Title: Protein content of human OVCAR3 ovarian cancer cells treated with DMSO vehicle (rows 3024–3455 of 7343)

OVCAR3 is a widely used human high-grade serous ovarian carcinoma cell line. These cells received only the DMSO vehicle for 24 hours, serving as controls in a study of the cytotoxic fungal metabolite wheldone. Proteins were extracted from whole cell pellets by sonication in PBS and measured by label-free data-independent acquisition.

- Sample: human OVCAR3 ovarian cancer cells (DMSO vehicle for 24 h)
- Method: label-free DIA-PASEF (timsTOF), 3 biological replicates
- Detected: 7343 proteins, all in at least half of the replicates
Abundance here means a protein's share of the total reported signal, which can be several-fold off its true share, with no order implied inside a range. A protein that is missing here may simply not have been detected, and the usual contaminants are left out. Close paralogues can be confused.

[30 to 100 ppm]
- ABAT
- ABCF3
- ABHD16A
- ABT1
- ACAD10
- ACAD11
- ACO1
- ACP1
- ACSF3
- ADAM15
- ADAM9
- ADCK1
- ADD1
- ADGRE5
- ADI1
- AHDC1
- AIF1L
- AK1
- AKR7A2
- ALDH16A1
- ALDOC
- ANXA4
- AP4M1
- APOE
- ARFIP1
- ARHGAP29
- ARHGEF11
- ARHGEF2
- ARL3
- ARMCX3
- ARPP19
- ASAH1
- ATP11C
- ATP6V1F
- ATXN7L3
- B3GALT6
- BAG3
- BASP1
- BAZ1A
- BCKDHB
- BCL2L1
- BICD2
- BNIP3L
- BRCC3
- BRI3BP
- BRK1
- BUD13
- C3orf38
- CADM1
- CANT1
- CAV1
- CBLL1
- CC2D1A
- CC2D2A
- CCDC137
- CCDC22
- CCDC59
- CCDC97
- CCZ1B/CCZ1
- CEBPZOS
- CEP95
- CHAF1A
- CHCHD6
- CHST14
- CIAO2B
- CKAP2
- CLCN3
- CLN3
- CLUH
- CNNM3
- COL2A1
- CORO1A
- CRABP1
- CSRP2
- CTPS1
- CTSL
- CTSV
- CUL3
- DCBLD2
- DCTN1
- DCUN1D1
- DCXR
- DDX28
- DEGS1
- DENND4C
- DGKA
- DGLUCY
- DHX29
- DLG3
- DLGAP5
- DMAC1
- DNAJC1
- DNMT3A
- DNPEP
- DOCK9
- DOLPP1
- DTX3L
- ECI2
- ECPAS
- EFHD2
- EIF2AK3
- EIF2D
- EIF4G3
- ELOA
- EMC6
- EML2
- EMSY
- ENDOG
- ENO2
- ENO3
- ERBIN
- ERCC3
- ETNK1
- EVPL
- EZH2
- FAF1
- FAM20B
- FAM50A
- FAM91A1
- FARSA
- FBXO28
- FKBP10
- FLYWCH1
- FNBP1L
- FPGS
- FSCN1
- FUCA1
- FYCO1
- GAPVD1
- GCA
- GCSH
- GDAP2
- GEMIN5
- GFER
- GK
- GMDS
- GNPDA1
- GOLGA4
- GOSR1
- GPAM
- GPATCH8
- GPR108
- GSK3A
- GTF2H3
- GTF3C3
- H1-5
- HAT1
- HBS1L
- HIGD1A
- HMGA1
- HPS5
- HSCB
- HSPA14
- HSPBP1
- HTATSF1
- IBTK
- IL1RAP
- INTS2
- IP6K1
- IPO11
- IREB2
- IRGQ
- ITM2C
- ITPA
- ITPR3
- JMJD1C
- KAT5
- KAT7
- KIF2C
- KMT2A
- KRI1
- LAMA1
- LARP7
- LENG8
- LGALS8
- LIMK2
- LRP1
- LRRC1
- LRRC8E
- LSM14A
- LTN1
- LYPLA1
- MAGED2
- MAP1B
- MAP1S
- MAT2B
- MAVS
- MBOAT1
- MCM3AP
- MED11
- MED14
- MED27
- METAP2
- METTL9
- MFGE8
- MME
- MMS19
- MOB1A
- MORC3
- MOSPD1
- MPV17
- MRPL1
- MRPL18
- MRPL43
- MRPS26
- MRPS33
- MST1R
- MT-CO1
- MTA3
- MTG1
- MTOR
- MTPN
- NANS
- NCAPG2
- NCAPH
- NCEH1
- NDUFA12
- NDUFAF5
- NELFCD
- NEMP1
- NME6
- NOA1
- NOB1
- NOMO2
- NR2C1
- NSMCE3
- NSMCE4A
- NSRP1
- NSUN5
- NUBP2
- NUMB
- NUP35
- NUTF2
- NXT1
- OBSL1
- OGFR
- OPLAH
- ORC5
- OSBPL10
- OSGEPL1
- OTUD6B
- OXSR1
- P4HTM
- PACSIN3
- PALS2
- PAPOLA
- PARP14
- PAXBP1
- PBDC1
- PCGF1
- PCLO
- PDK1
- PDLIM5
- PELO
- PEPD
- PFKL
- PFKM
- PGM1
- PHC3
- PI4K2A
- PIK3R4
- PIR
- PLEKHF1
- PLGRKT
- PNPLA4
- PNPLA6
- POGLUT1
- POLA1
- POLD1
- POLR1E
- POLR2E
- POLRMT
- POM121C
- POMGNT1
- POMK
- POU2F1
- PPIL3
- PPME1
- PPP1R9B
- PPP4R3A
- PPP6R3
- PRC1
- PRKAR2A
- PRKCA
- PSMB7
- PSMD10
- PTGR1
- PTP4A2
- PTPN23
- PTPRG
- PUS1
- PWWP2A
- PXMP2
- QPRT
- QRSL1
- QSOX2
- RAB12
- RAB23
- RAB5A
- RABAC1
- RABL3
- RAD18
- RBBP6
- RBM19
- RBM26
- RBMX2
- RBPJ
- RCOR3
- RDH13
- RETREG3
- REXO4
- RFC2
- RHEB
- RHOC
- RIC8A
- RIGI
- RNF113A
- RNF121
- RNF5
- RO60
- ROCK2
- RSU1
- RXRA
- SAE1
- SAMHD1
- SAP130
- SAP30
- SARAF
- SCAF1
- SCAMP4
- SDF4
- SDHAF2
- SEC24B
- SEC31A
- SEMA4C
- SERINC1
- SETDB1
- SGMS2
- SIRT3
- SKP2
- SLC16A3
- SLC25A15
- SLC35B2
- SLC38A9
- SLC39A10
- SLC39A7
- SNX25
- SNX4
- SORD
- SORL1
- SPARC
- SPATS2
- SPECC1
- SPEN
- SPTY2D1
- SRCAP
- SRP19
- ST7
- STAM
- STAMBP
- STAMBPL1
- STK11IP
- STK24
- SUMF2
- SURF6
- SWAP70
- TAF9B
- TAPBP
- TAX1BP1
- TCAF1
- THG1L
- TIMELESS
- TIPRL
- TM9SF1
- TMED1
- TMEM131
- TMEM160
- TMEM237
- TMEM259
- TMEM38B
- TMEM63B
- TMEM87B
- TOE1
- TP53I11
- TPBG
- TPCN1
- TPP1
- TPRN
- TRIAP1
- TRIM13
- TRIM26
- TRMT112
- TRMT2B
- TRMU
- TRUB1
- TSEN34
- TSG101
- TSNAX
- TWNK
- UBAP2L
- UBE2A
- UBE2E2
- UBE2G2
- UBE2M
- UBE2V2
- UBE3A
- UBE4B
- UBL5
- UBXN6
- UFC1
- UFD1
- UPF2
- URB2
- USF2
- USP25
- VPS4B
- WAPL
- WDHD1
- WDR64
- WDR73
- XPO5
- XPO7
- YKT6
- ZBTB7B
- ZC3H15
- ZDHHC5
- ZFP62
- ZFYVE16
- ZKSCAN1
- ZNF384
- ZNF593
- ZRSR2